**MAB21L1, Putative nucleotidyltransferase MAB21L1, Homo sapiens**

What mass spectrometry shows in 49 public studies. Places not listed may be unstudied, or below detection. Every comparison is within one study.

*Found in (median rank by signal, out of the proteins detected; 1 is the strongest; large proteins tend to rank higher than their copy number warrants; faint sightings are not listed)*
* mesangial cells  rank 620 of 6800 (1 study)
* medulloblastoma tumor  rank 2000 of 8300 (1 study)
* IMR-32 cells  rank 1300 of 3200 (1 study)
* BE(2)-C cells  rank 1800 of 5400 (2 studies, 1400 to 2200)
* KCNR cells  rank 2300 of 8700 (1 study)
* pluripotent stem cell-derived neurons  rank 1700 of 4100 (1 study)
* HFFF2 cells  rank 2200 of 6700 (1 study)
* Mast97 cells  rank 2600 of 8700 (1 study)
* SH-SY5Y cells  rank 2400 of 7500 (9 studies, middle half 2100 to 2900)
* medulloblastoma  rank 2500 of 7700 (2 studies, 2000 to 2900)
* cancer cell lines  rank 2600 of 7300 (1 study)
* MAST109 cells  rank 3000 of 8700 (1 study)
* SK-N-BE(2) cells  rank 2700 of 6600 (2 studies, 1800 to 3500)
* NLF cells  rank 2000 of 3600 (1 study)
* retinal pigment epithelium  rank 2900 of 7100 (1 study)
* hTERT RPE-1 cells  rank 2900 of 7100 (1 study)
* SK-N-BE(2)-C cells  rank 2400 of 4700 (1 study)
* SU-DIPGXIII cells  rank 1800 of 2600 (1 study)
* A2780 cells  rank 2900 of 6100 (2 studies, 1100 to 4700)
* fibroblasts (Homo sapiens with Murine respirovirus)  rank 3400 of 7300 (1 study)
* iPSC-derived dopaminergic neurons  rank 3700 of 8800 (1 study)
* fibroblasts  rank 3400 of 7300 (1 study)
* HFFF-TERT fibroblasts (Homo sapiens with Human betaherpesvirus 5)  rank 3200 of 6200 (1 study)
* embryoid bodies  rank 3800 of 9000 (1 study)
* HD-MB03 cells  rank 2700 of 4300 (2 studies, 2000 to 3400)
* iPSC-derived retinal pigment epithelium  rank 3900 of 7600 (1 study)
* HFFF-TERT fibroblasts (Homo sapiens with human cytomegalovirus)  rank 3900 of 7300 (1 study)
* foreskin fibroblasts  rank 4400 of 9000 (1 study)
* iPSC-derived cardiomyocytes  rank 3900 of 6000 (1 study)
* ARPE-19 cells  rank 4600 of 8300 (1 study)
* SK-N-BE(2) cells (Homo sapiens with Human alphaherpesvirus 3)  rank 3900 of 5600 (1 study)
* BJ-5ta cells  rank 4200 of 6400 (1 study)
* dermal fibroblasts  rank 4700 of 7500 (2 studies, 3900 to 5500)
* NB1 cells  rank 5000 of 8300 (2 studies, 3300 to 6600)
* iPSC-derived neuronal cells  rank 5000 of 7600 (1 study)
* Flp-In T-REx 293 cells  rank 5600 of 8300 (1 study)
* HEK293 cells  rank 6000 of 8700 (1 study)
* embryonic stem cells  rank 6200 of 9000 (1 study)

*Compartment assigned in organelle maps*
* nucleus  iNeurons

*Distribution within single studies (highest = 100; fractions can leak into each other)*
* embryoid bodies 100, foreskin fibroblasts 79, embryonic stem cells 31
* foreskin fibroblasts 100, embryonic stem cells 33, embryoid bodies 31
* A2780 cells 100

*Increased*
* 14 days of differentiation (PBS) vs undifferentiated — human neural stem cells differentiated in culture for 14 days vs human neural stem cells in culture — quantified only in PBS (n=3)
* embryoid body differentiation vs undifferentiated stem cells — embryoid bodies differentiated from human H9 embryonic stem cells vs human H9 embryonic stem cells — 3.2-fold (n=3)
* MG132 (from 2 h after infection) vs no MG132, in vaccinia virus infection at 12 h — human HFFF-TERT fibroblasts — 1.3-fold (n=3)
* day 4 vs day 0 of neuronal differentiation — H9 human embryonic stem cells differentiating into induced neurons by NGN2 induction — 2.2-fold (n=2)
* day 6 vs day 0 of neuronal differentiation — H9 human embryonic stem cells differentiating into induced neurons by NGN2 induction — 4-fold (n=2)
* day 8 vs day 0 of neuronal differentiation — H9 human embryonic stem cells differentiating into induced neurons by NGN2 induction — 6.7-fold (n=2)
* day 10 vs day 0 of neuronal differentiation — H9 human embryonic stem cells differentiating into induced neurons by NGN2 induction — 8.3-fold (n=2)
* day 12 vs day 0 of neuronal differentiation — H9 human embryonic stem cells differentiating into induced neurons by NGN2 induction — 11-fold (n=2)
* differentiated vs undifferentiated, wild type — human SH-SY5Y neuroblastoma cells — 1.6-fold (n=3)
* retinoic acid in 10% FBS for 6 days vs undifferentiated — human SH-SY5Y neuroblastoma cells — 2.5-fold (n=3)
* retinoic acid then retinoic acid plus TPA in 10% FBS for 6 days vs undifferentiated — human SH-SY5Y neuroblastoma cells — 1.9-fold (n=3)
* retinoic acid in 3% FBS for 6 days vs undifferentiated — human SH-SY5Y neuroblastoma cells — 2.5-fold (n=3)

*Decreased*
* LPS (24 h) vs untreated — differentiated polarized monolayers of human ARPE-19 cells — 1.3-fold (n=3)
* vaccinia virus 18 h vs 18 h mock — human HFFF-TERT fibroblasts — 1.4-fold (n=3)
* replicative senescent vs proliferative cells — human IMR90 lung fibroblasts — 1.8-fold (n=4)
* Ngn2-induced neurons (18 days) vs hiPSCs — human hiPSC-derived Ngn2-induced neurons vs human hiPSCs — 6.2-fold (n=2)
* iPSC 201B7 vs parental dermal fibroblasts — human induced pluripotent stem cells 201B7 vs human dermal fibroblasts HDF1388 in culture — quantified only in Fibroblasts (n=3)
* 12 h after enzymatic dissociation vs undissociated monolayer — human induced pluripotent stem cell-derived retinal pigment epithelium monolayers — 1.3-fold (n=3)
* VZV infection (30 h) vs uninfected — human SK-N-BE2 neuroblastoma cells — 1.5-fold (n=4)

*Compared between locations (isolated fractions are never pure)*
* foreskin fibroblasts vs H9 embryonic stem cells — Homo sapiens — 2.5-fold higher (n=3)
* foreskin fibroblasts vs HS980 embryonic stem cells — Homo sapiens — 3-fold higher (n=3)